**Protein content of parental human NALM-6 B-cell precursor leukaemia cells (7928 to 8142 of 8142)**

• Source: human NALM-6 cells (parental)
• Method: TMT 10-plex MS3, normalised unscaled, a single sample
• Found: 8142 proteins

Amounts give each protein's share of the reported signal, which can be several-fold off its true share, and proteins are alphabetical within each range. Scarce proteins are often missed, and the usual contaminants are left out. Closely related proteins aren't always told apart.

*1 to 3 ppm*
Gene name,Accession,Protein
ABCA1,O95477,Phospholipid-transporting ATPase ABCA1
ABCC10,Q5T3U5,ATP-binding cassette sub-family C member 10
AC068896.1,GENCDS_ENST00000494792.1,
ADPRH,P54922,ADP-ribosylhydrolase ARH1
AHNAK2,Q8IVF2,Protein AHNAK2
ARHGAP44,Q17R89,Rho GTPase-activating protein 44
ARHGEF40,Q8TER5,Rho guanine nucleotide exchange factor 40
ARID5A,Q03989,AT-rich interactive domain-containing protein 5A
ARL4A,P40617,ADP-ribosylation factor-like protein 4A
ARMC5,Q96C12,Armadillo repeat-containing protein 5
ASXL3,Q9C0F0,Putative Polycomb group protein ASXL3
ATP1B1,P05026,Sodium/potassium-transporting ATPase subunit beta-1
BX276092.9,GENCDS_ENST00000636096.2,
C10orf71,GENCDS_ENST00000374144.7,chromosome 10 open reading frame 71
C22orf39,Q6P5X5,Synaptic plasticity regulator PANTS
C2CD2,Q9Y426,C2 domain-containing protein 2
C2orf42,Q9NWW7,Uncharacterized protein C2orf42
C3orf33,Q6P1S2,Protein C3orf33
C9orf72,Q96LT7,Guanine nucleotide exchange factor C9orf72
CABLES1,Q8TDN4,CDK5 and ABL1 enzyme substrate 1
CBARP,Q8N350,Voltage-dependent calcium channel beta subunit-associated regulatory protein
CCDC136,Q96JN2,Coiled-coil domain-containing protein 136
CEP126,Q9P2H0,Centrosomal protein of 126 kDa
CHMP4C,Q96CF2,Charged multivesicular body protein 4c
CHPT1,Q8WUD6,Cholinephosphotransferase 1
CHST15,Q7LFX5,Carbohydrate sulfotransferase 15
CLEC2D,Q9UHP7,C-type lectin domain family 2 member D
CLTCL1,P53675,Clathrin heavy chain 2
COL15A1,P39059,Collagen alpha-1(XV) chain
COL6A1,P12109,Collagen alpha-1(VI) chain
CPVL,Q9H3G5,Probable serine carboxypeptidase CPVL
CROCC2,H7BZ55,Ciliary rootlet coiled-coil protein 2
CTNNB1,P35222,Catenin beta-1
CYB561A3,Q8NBI2,Lysosomal membrane ascorbate-dependent ferrireductase CYB561A3
CYHR1,GENCDS_ENST00000530374.5,cysteine and histidine rich 1
DAPK2,Q9UIK4,Death-associated protein kinase 2
DCAF4L2,Q8NA75,DDB1- and CUL4-associated factor 4-like protein 2
DCLRE1C,Q96SD1,Protein artemis
DEPTOR,Q8TB45,DEP domain-containing mTOR-interacting protein
DOCK6,Q96HP0,Dedicator of cytokinesis protein 6
DPF3,Q92784,Zinc finger protein DPF3
DSC2,Q02487,Desmocollin-2
DUSP22,Q9NRW4,Dual specificity protein phosphatase 22
DZIP3,Q86Y13,E3 ubiquitin-protein ligase DZIP3
EEF2KMT,Q96G04,Protein-lysine N-methyltransferase EEF2KMT
EFCAB7,A8K855,EF-hand calcium-binding domain-containing protein 7
ENPP3,O14638,Ectonucleotide pyrophosphatase/phosphodiesterase family member 3
ERCC6L2,Q5T890,DNA excision repair protein ERCC-6-like 2
FAHD2B,Q6P2I3,"Oxaloacetate tautomerase FAHD2B, mitochondrial"
FAM178B,Q8IXR5,Protein FAM178B
FAM199X,Q6PEV8,Protein FAM199X
FAM89A,Q96GI7,Protein FAM89A
FANCC,Q00597,Fanconi anemia group C protein
FGD6,Q6ZV73,"FYVE, RhoGEF and PH domain-containing protein 6"
FOPNL,GENCDS_ENST00000255759.10,FGFR1OP N-terminal like
G0S2,P27469,G0/G1 switch protein 2
GAGE10,A6NGK3,G antigen 10
GDPD5,Q8WTR4,Glycerophosphodiester phosphodiesterase domain-containing protein 5
GFPT2,O94808,Glutamine--fructose-6-phosphate aminotransferase [isomerizing] 2
GGCX,P38435,Vitamin K-dependent gamma-carboxylase
GPAM,Q9HCL2,"Glycerol-3-phosphate acyltransferase 1, mitochondrial"
GRK3,P35626,G protein-coupled receptor kinase 3
GYG2,O15488,Glycogenin-2
HEXDC,GENCDS_ENST00000337014.10,hexosaminidase D
HOMER3,Q9NSC5,Homer protein homolog 3
ICK,GENCDS_ENST00000350082.9,intestinal cell kinase
IFT88,Q13099,Intraflagellar transport protein 88 homolog
IGSF1,Q8N6C5,Immunoglobulin superfamily member 1
IL17RA,Q96F46,Interleukin-17 receptor A
JRKL,Q9Y4A0,Jerky protein homolog-like
KIF5C,O60282,Kinesin heavy chain isoform 5C
KLC3,Q6P597,Kinesin light chain 3
KLF1,Q13351,Krueppel-like factor 1
KLHDC2,Q9Y2U9,Kelch domain-containing protein 2
LCMT2,O60294,tRNA wybutosine-synthesizing protein 4
LRP10,Q7Z4F1,Low-density lipoprotein receptor-related protein 10
LRP4,O75096,Low-density lipoprotein receptor-related protein 4
LRP8,Q14114,Low-density lipoprotein receptor-related protein 8
LSM10,Q969L4,U7 snRNA-associated Sm-like protein LSm10
LTBR,P36941,Tumor necrosis factor receptor superfamily member 3
LZTS3,O60299,Leucine zipper putative tumor suppressor 3
MANEA,Q5SRI9,"Glycoprotein endo-alpha-1,2-mannosidase"
MBNL2,Q5VZF2,Muscleblind-like protein 2
MBTPS1,Q14703,Membrane-bound transcription factor site-1 protease
MLF1,P58340,Myeloid leukemia factor 1
MLXIPL,Q9NP71,Carbohydrate-responsive element-binding protein
MOB3B,Q86TA1,MOB kinase activator 3B
MSH5-SAPCD1,GENCDS_ENST00000493662.6,MSH5-SAPCD1 readthrough (NMD candidate)
MTF1,Q14872,Metal regulatory transcription factor 1
MYORG,Q6NSJ0,Myogenesis-regulating glycosidase
NCS1,P62166,Neuronal calcium sensor 1
NFE2L1,Q14494,Endoplasmic reticulum membrane sensor NFE2L1
NMU,P48645,Neuromedin-U
ORMDL3,Q8N138,ORM1-like protein 3
OXCT2,Q9BYC2,"Succinyl-CoA:3-ketoacid coenzyme A transferase 2, mitochondrial"
PBLD,P30039,Phenazine biosynthesis-like domain-containing protein
PCGF2,P35227,Polycomb group RING finger protein 2
PECAM1,P16284,Platelet endothelial cell adhesion molecule
PELI2,Q9HAT8,E3 ubiquitin-protein ligase pellino homolog 2
PIGP,P57054,Phosphatidylinositol N-acetylglucosaminyltransferase subunit P
PIGW,Q7Z7B1,Glucosaminyl-phosphatidylinositol-acyltransferase PIGW
PKIG,Q9Y2B9,cAMP-dependent protein kinase inhibitor gamma
PLCH1,Q4KWH8,"1-phosphatidylinositol 4,5-bisphosphate phosphodiesterase eta-1"
PLD2,O14939,Phospholipase D2
POLI,Q9UNA4,DNA polymerase iota
POM121,Q96HA1,Nuclear envelope pore membrane protein POM 121
POMGNT2,Q8NAT1,"Protein O-linked-mannose beta-1,4-N-acetylglucosaminyltransferase 2"
POMT2,Q9UKY4,Protein O-mannosyl-transferase 2
POSTN,Q15063,Periostin
PPDPF,Q9H3Y8,Pancreatic progenitor cell differentiation and proliferation factor
PPL,O60437,Periplakin
PRELID3B,Q9Y3B1,PRELI domain containing protein 3B
PRIMPOL,Q96LW4,DNA-directed primase/polymerase protein
R3HDM2,Q9Y2K5,R3H domain-containing protein 2
RAB11FIP2,Q7L804,Rab11 family-interacting protein 2
RBAK,Q9NYW8,RB-associated KRAB zinc finger protein
RHOF,Q9HBH0,Rho-related GTP-binding protein RhoF
RIMS2,Q9UQ26,Regulating synaptic membrane exocytosis protein 2
RIT1,Q92963,GTP-binding protein Rit1
RNF135,Q8IUD6,E3 ubiquitin-protein ligase RNF135
RNF24,Q9Y225,RING finger protein 24
RPGRIP1L,Q68CZ1,Protein fantom
SIPA1L3,O60292,Signal-induced proliferation-associated 1-like protein 3
SLC12A7,Q9Y666,Solute carrier family 12 member 7
SLC16A2,P36021,Monocarboxylate transporter 8
SLC25A14,O95258,Brain mitochondrial carrier protein 1
SLC45A4,Q5BKX6,Solute carrier family 45 member 4
SMUG1,Q53HV7,Single-strand selective monofunctional uracil DNA glycosylase
SNX32,Q86XE0,Sorting nexin-32
SOX6,P35712,Transcription factor SOX-6
SPHK1,Q9NYA1,Sphingosine kinase 1
SPIN4,Q56A73,Spindlin-4
SRXN1,Q9BYN0,Sulfiredoxin-1
SSX3,Q99909,Protein SSX3
ST6GALNAC4,Q9H4F1,"Alpha-N-acetyl-neuraminyl-2,3-beta-galactosyl-1,3-N-acetyl-galactosaminide alpha-2,6-sialyltransferase"
ST8SIA4,Q92187,"CMP-N-acetylneuraminate-poly-alpha-2,8-sialyltransferase"
STK17A,Q9UEE5,Serine/threonine-protein kinase 17A
SUSD1,Q6UWL2,Sushi domain-containing protein 1
TBCEL,Q5QJ74,Tubulin-specific chaperone cofactor E-like protein
TBL1Y,Q9BQ87,F-box-like/WD repeat-containing protein TBL1Y
TEX9,Q8N6V9,Testis-expressed protein 9
TGFBR3,Q03167,Transforming growth factor beta receptor type 3
THBS4,P35443,Thrombospondin-4
TKTL1,P51854,Transketolase-like protein 1
TKTL2,Q9H0I9,Transketolase-like protein 2
TMEM101,Q96IK0,Transmembrane protein 101
TNFSF9,P41273,Tumor necrosis factor ligand superfamily member 9
TNS1,Q9HBL0,Tensin-1
TOB2,Q14106,Protein Tob2
TOR2A,GENCDS_ENST00000373284.9,torsin family 2 member A
TRAF3IP3,Q9Y228,TRAF3-interacting JNK-activating modulator
TRAK2,O60296,Trafficking kinesin-binding protein 2
TRIM35,Q9UPQ4,E3 ubiquitin-protein ligase TRIM35
UACA,Q9BZF9,Uveal autoantigen with coiled-coil domains and ankyrin repeats
UBE2L5,A0A1B0GUS4,Ubiquitin-conjugating enzyme E2 L5
ULK1,O75385,Serine/threonine-protein kinase ULK1
USP2,O75604,Ubiquitin carboxyl-terminal hydrolase 2
VANGL1,Q8TAA9,Vang-like protein 1
VCPKMT,Q9H867,Protein N-lysine methyltransferase METTL21D
WWP1,Q9H0M0,NEDD4-like E3 ubiquitin-protein ligase WWP1
ZBED8,GENCDS_ENST00000408953.3,zinc finger BED-type containing 8
ZBTB43,O43298,Zinc finger and BTB domain-containing protein 43
ZDHHC18,Q9NUE0,Palmitoyltransferase ZDHHC18
ZKSCAN3,Q9BRR0,Zinc finger protein with KRAB and SCAN domains 3
ZNF20,P17024,Zinc finger protein 20
ZNF213,O14771,Zinc finger protein 213
ZNF274,Q96GC6,Neurotrophin receptor-interacting factor homolog
ZNF304,Q9HCX3,Zinc finger protein 304
ZNF331,Q9NQX6,Zinc finger protein 331
ZNF337,Q9Y3M9,Zinc finger protein 337
ZNF33A,Q06730,Zinc finger protein 33A
ZNF383,Q8NA42,Zinc finger protein 383
ZNF394,Q53GI3,Zinc finger protein 394
ZNF544,Q6NX49,Zinc finger protein 544
ZNF565,Q8N9K5,Zinc finger protein 565
ZNF600,Q6ZNG1,Zinc finger protein 600
ZNF805,Q5CZA5,Zinc finger protein 805
ZNRF1,Q8ND25,E3 ubiquitin-protein ligase ZNRF1

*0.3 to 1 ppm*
Symbol,Accession,Description
ARHGEF17,Q96PE2,Rho guanine nucleotide exchange factor 17
BORA,Q6PGQ7,Protein aurora borealis
CD180,Q99467,CD180 antigen
CDC42BPG,Q6DT37,Serine/threonine-protein kinase MRCK gamma
CSRNP2,Q9H175,Cysteine/serine-rich nuclear protein 2
CTAGE15,A4D2H0,cTAGE family member 15
DAPK1,P53355,Death-associated protein kinase 1
DNAH8,Q96JB1,Dynein axonemal heavy chain 8
EIF4EBP3,O60516,Eukaryotic translation initiation factor 4E-binding protein 3
GIMAP4,Q9NUV9,GTPase IMAP family member 4
GOLGA6L6,A8MZA4,Golgin subfamily A member 6-like protein 6
ID1,P41134,DNA-binding protein inhibitor ID-1
LAMC1,P11047,Laminin subunit gamma-1
MXRA7,P84157,Matrix-remodeling-associated protein 7
MYL1,P05976,"Myosin light chain 1/3, skeletal muscle isoform"
PER1,O15534,Period circadian protein homolog 1
PIDD1,GENCDS_ENST00000347755.9,p53-induced death domain protein 1
PNMA1,Q8ND90,Paraneoplastic antigen Ma1
PTPRD,P23468,Receptor-type tyrosine-protein phosphatase delta
REV1,Q9UBZ9,DNA repair protein REV1
RHOB,P62745,Rho-related GTP-binding protein RhoB
SH3BP5,O60239,SH3 domain-binding protein 5
SNX24,Q9Y343,Sorting nexin-24
SPATA24,Q86W54,Spermatogenesis-associated protein 24
TACC2,O95359,Transforming acidic coiled-coil-containing protein 2
TSPYL6,Q8N831,Testis-specific Y-encoded-like protein 6
UGGT2,Q9NYU1,UDP-glucose:glycoprotein glucosyltransferase 2
UNC13C,Q8NB66,Protein unc-13 homolog C
ZNF239,Q16600,Zinc finger protein 239

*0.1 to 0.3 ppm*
Gene or accession,Accession,Protein
BRDT,Q58F21,Bromodomain testis-specific protein
DNAJA4,Q8WW22,DnaJ homolog subfamily A member 4
ERC2,O15083,ERC protein 2
GENCDS_ENST00000356688.8,GENCDS_ENST00000356688.8,septin 10
HYDIN,Q4G0P3,Hydrocephalus-inducing protein homolog
RGS20,O76081,Regulator of G-protein signaling 20
TCHH,Q07283,Trichohyalin

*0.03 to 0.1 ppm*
Gene,Accession,Protein
MAGEB5,Q9BZ81,Melanoma-associated antigen B5